Col2a1 Collagen alpha-1(II) chain in Rattus norvegicus

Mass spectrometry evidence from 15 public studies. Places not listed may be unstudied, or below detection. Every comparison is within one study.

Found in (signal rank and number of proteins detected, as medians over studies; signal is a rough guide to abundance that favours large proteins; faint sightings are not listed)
  tendon | no. 10 of 220 (1 study)
  RCS cells | no. 55 of 3400 (1 study)
  skeletal muscle | no. 110 of 3400 (1 study)
  ependymal cells | no. 170 of 1100 (1 study)
  bone marrow mesenchymal stromal cells | no. 600 of 7300 (1 study)
  skin | no. 350 of 780 (1 study)
  trigeminal ganglion | no. 1500 of 4800 (1 study)
  muscle | no. 840 of 1400 (1 study)
  primitive heart tube | no. 2100 of 7100 (1 study)
  submandibular gland | no. 1800 of 4700 (1 study)
  lung | no. 2100 of 5100 (1 study)
  glomerulus | no. 3400 of 6200 (1 study)
  spinal cord | no. 3700 of 7100 (1 study)
  heart primordium | no. 4200 of 7200 (1 study)
  INS-1E cells | no. 6600 of 10000 (1 study)

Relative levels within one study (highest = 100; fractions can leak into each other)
  skeletal muscle 100, testis 11, lung 2, kidney 1

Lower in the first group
  angiotumoroid (tumor cells plus microvascular fragments) vs tumor cell spheroid, in angiotumoroids of primary rat breast tumor cells co-cultured with adipose-derived microvascular fragments in low-attachment culture vs spheroids of primary rat breast tumor cells grown in low-attachment culture: 1.8x (n=4)
  Torin1 vs untreated, Fam134a knockout, in rat RCS chondrosarcoma cells: 1.8x (n=4)
  Torin1 vs untreated, Tex264 knockout, in rat RCS chondrosarcoma cells: 1.8x (n=4)

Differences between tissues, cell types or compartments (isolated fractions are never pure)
  defect callus with scaffold vs contralateral bone, non-diabetic rats, 21 days, in femoral bone tissue of rats: 1.9x lower (n=4)
  lung vs kidney, in Rattus norvegicus: 2.7x higher (n=4)
  skeletal muscle vs liver, both fresh frozen, in Rattus norvegicus: quantified only in muscle frozen (n=4)
  testis vs kidney, in Rattus norvegicus: 16x higher (n=4)